== Iron transporter SMF3 (SMF3) in Saccharomyces cerevisiae ==

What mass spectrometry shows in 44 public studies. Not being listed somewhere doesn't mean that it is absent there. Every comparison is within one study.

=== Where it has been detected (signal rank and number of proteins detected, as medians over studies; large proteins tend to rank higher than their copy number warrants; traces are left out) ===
• meiotic cells; #1700 of 2600 (1 study)
• cultured cells; #2000 of 3800 (31 studies, middle half 1500 to 2300)

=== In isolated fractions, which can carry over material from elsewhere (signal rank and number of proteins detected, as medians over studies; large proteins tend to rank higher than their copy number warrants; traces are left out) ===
• cultured cells, vacuolar membrane; #53 of 2600 (1 study)
• cultured cells, vacuoles; #230 of 1600 (2 studies, 160 to 290)
• cultured cells, ER membranes, Elo3 immunoisolation; #310 of 2100 (1 study)
• cultured cells, 6,000 g pellet; #480 of 4000 (1 study)
• cultured cells, soluble fraction; #360 of 1800 (1 study)
• cultured cells, ER membranes, Rtn1 immunoisolation; #410 of 2300 (1 study)
• cultured cells, carbonate-washed membranes; #550 of 2900 (1 study)
• cultured cells, 12,000 g pellet; #710 of 3600 (1 study)
• cultured cells, 3,000 g pellet; #890 of 3900 (1 study)
• cultured cells, 1,000 g pellet; #1100 of 3900 (1 study)
• cultured cells, mitochondria; #1200 of 4100 (1 study)

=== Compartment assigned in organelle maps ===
• vacuole; yeast cells

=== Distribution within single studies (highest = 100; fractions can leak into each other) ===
• fractions of cultured cells: carbonate-washed membranes 100, ER membranes, Rtn1 immunoisolation 78, crude membranes 46, whole 17
• fractions of cultured cells: 6,000 g pellet 100, 3,000 g pellet 56, 12,000 g pellet 49, 1,000 g pellet 38, down to 78,000 g pellet 1

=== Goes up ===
• Saccharomyces cerevisiae chemostat cultures at dilution rate 0.2 per hour; nitrogen limitation (C/N 30) vs carbon limitation: 1.7x (n=2)
• Saccharomyces cerevisiae chemostat cultures at dilution rate 0.2 per hour; nitrogen limitation (C/N 50) vs carbon limitation: 1.8x (n=2)
• Saccharomyces cerevisiae chemostat cultures at dilution rate 0.2 per hour; nitrogen limitation (C/N 115) vs carbon limitation: 1.9x (n=2)
• Saccharomyces cerevisiae cells grown in synthetic complete glucose medium; ups1Δ vs wild type: 1.7x (n=4)
• Saccharomyces cerevisiae BY4741 cells grown in YPD; 41°C for 4 h vs 25°C, in wild-type: 1.7x (n=3)
• Saccharomyces cerevisiae BY4741 cells; 2 h glycerol at 37°C vs glucose, wild type: 1.5x (n=4)
• whole-cell homogenate of Saccharomyces cerevisiae (strain SSY122) cells grown in SCD medium; 8 mM DTT (2 h) vs untreated: 2x (n=3)

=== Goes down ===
• Saccharomyces cerevisiae cells; 42 °C for 60 min vs 25 °C, Hsf1-depleted Msn2/4-deleted cells: 1.8x (n=3)
• Saccharomyces cerevisiae W303-derived yeast cells; atg13 pho81 double deletion vs wild type, both under phosphate starvation: 1.7x (n=3)
• clarified lysate of Saccharomyces cerevisiae BY4742 cells from log-phase culture; desiccated and rehydrated soluble fraction vs total lysate: 4.1x (n=3)

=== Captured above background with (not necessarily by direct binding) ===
• anti-GFP pull-downs from Saccharomyces cerevisiae cells grown in galactose medium; Hsp78-GFP pull-down vs control pull-down: quantified only in WT Hsp78-GFP (n=4)
• GFP-trap pull-downs from Saccharomyces cerevisiae W303 cells; Mcm4-GFP pull-down vs untagged control, both untreated: quantified only in Mcm4-GFP, untreated (n=4)

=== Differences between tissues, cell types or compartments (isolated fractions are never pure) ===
• Saccharomyces cerevisiae cells expressing Elo3 bait grown in SCD complete medium; Elo3-isolated ER membranes vs whole cell lysate: 12x higher (n=3)
• Saccharomyces cerevisiae cells expressing Rtn1 bait grown in SCD complete medium; Rtn1-isolated ER membranes vs whole cell lysate: 9.5x higher (n=3)

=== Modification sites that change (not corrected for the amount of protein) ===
• S429 phosphorylation (Q12078): Saccharomyces cerevisiae cells grown in synthetic dextrose complete medium; rapamycin for 1 h vs untreated, in npr1 deletion cells: 3.4x higher (n=3)
• S429 phosphorylation (Q12078): Saccharomyces cerevisiae wild-type cells grown in synthetic dextrose complete medium; nitrogen starvation vs exponential growth, wild type: 2.7x higher (n=6)
• T425 phosphorylation (Q12078): Saccharomyces cerevisiae cells grown in synthetic dextrose complete medium; rapamycin for 1 h vs untreated, in npr1 deletion cells: 1.8x higher (n=3)